# TG 18:1_33:1

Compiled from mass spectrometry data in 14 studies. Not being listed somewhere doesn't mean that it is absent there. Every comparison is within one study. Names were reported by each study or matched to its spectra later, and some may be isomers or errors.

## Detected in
- blood plasma (Homo sapiens) | 4 studies
- blood serum (Bos taurus) | 1 study
- melanoma xenograft tumor (Homo sapiens with Mus musculus) | 1 study
- blood serum (Homo sapiens) | 1 study
- umbilical cord blood plasma (Homo sapiens) | 1 study
- MCF-7 cells (Homo sapiens) | 1 study
- T-47D cells (Homo sapiens) | 1 study
- feces (Homo sapiens) | 1 study
- A549 cells (Homo sapiens) | 1 study
- bone marrow-derived macrophages (Mus musculus) | 1 study
- blood plasma (Mus musculus) | 1 study
- liver (Mus musculus) | 1 study
- liver (Rattus norvegicus) | 1 study

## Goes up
- long-chain triglyceride ketogenic diet vs control diet — plasma of mice bearing WM47 human melanoma xenografts — 2.7-fold (n=7)
- acetylated LDL preload vs untreated — bone marrow-derived macrophages from male C57BL/6J mice — 5.1-fold (n=4)
- TLR2 ligand (48 h) vs untreated — bone marrow-derived macrophages from male C57BL/6J mice — 3-fold (n=4)
- TLR3 ligand (48 h) vs untreated — bone marrow-derived macrophages from male C57BL/6J mice — 19-fold (n=4)
- TLR4 ligand (48 h) vs untreated — bone marrow-derived macrophages from male C57BL/6J mice — 37-fold (n=4); this study has 7 more such comparisons
- TLR3 ligand (24 h) vs untreated — bone marrow-derived macrophages differentiated in culture from C57BL/6J mice — 2.2-fold (n=4)
- TLR4 ligand (24 h) vs untreated — bone marrow-derived macrophages differentiated in culture from C57BL/6J mice — 1.8-fold (n=4)
- TLR2 ligand (48 h) vs untreated — bone marrow-derived macrophages differentiated in culture from C57BL/6J mice — 6.3-fold (n=4)
- TLR3 ligand (48 h) vs untreated — bone marrow-derived macrophages differentiated in culture from C57BL/6J mice — 11-fold (n=4); this study has 3 more such comparisons
- TLR2 ligand (48 h) vs untreated, wild type — bone marrow-derived macrophages from C57BL/6J mice — 9.4-fold (n=4)
- TLR3 ligand (48 h) vs untreated, wild type — bone marrow-derived macrophages from C57BL/6J mice — 9.4-fold (n=3)
- TLR4 ligand (48 h) vs untreated, wild type — bone marrow-derived macrophages from C57BL/6J mice — 19-fold (n=4)
- TLR2 ligand (48 h) vs untreated, TRIF knockout — bone marrow-derived macrophages from C57BL/6J mice — 8.2-fold (n=4); this study has 2 more such comparisons
- TLR2 ligand (48 h) vs untreated — bone marrow-derived macrophages from C57BL/6J mice — 7.7-fold (n=4)
- TLR3 ligand (48 h) vs untreated — bone marrow-derived macrophages from C57BL/6J mice — 25-fold (n=4)
- TLR4 ligand (48 h) vs untreated — bone marrow-derived macrophages from C57BL/6J mice — 19-fold (n=4)
- TLR7 ligand (48 h) vs untreated — bone marrow-derived macrophages from C57BL/6J mice — 37-fold (n=4); this study has 2 more such comparisons
- interferon-beta vs untreated — bone marrow-derived macrophages from C57BL/6J mice, wild-type — 1.8-fold (n=4)
- interferon-gamma vs untreated — bone marrow-derived macrophages from C57BL/6J mice, wild-type — 4.8-fold (n=4)
- TLR3 ligand vs untreated — bone marrow-derived macrophages from C57BL/6J mice, wild-type — 9.2-fold (n=4)
- TLR4 ligand vs untreated — bone marrow-derived macrophages from C57BL/6J mice, wild-type — 14-fold (n=4); this study has 4 more such comparisons
- chronic 10% CCl4 vs olive oil control — liver of adult male mice — 1.7-fold (n=6)
- giredestrant (1 nM, 7 days) vs DMSO — human MCF-7 breast cancer cells — 1.6-fold (n=4)
- palbociclib (200 nM, 7 days) vs DMSO — human MCF-7 breast cancer cells — 1.5-fold (n=4)
- giredestrant plus palbociclib (7 days) vs DMSO — human MCF-7 breast cancer cells — 2.6-fold (n=4)

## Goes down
- giredestrant plus palbociclib (7 days) vs DMSO — human T-47D breast cancer cells — 2.5-fold (n=4)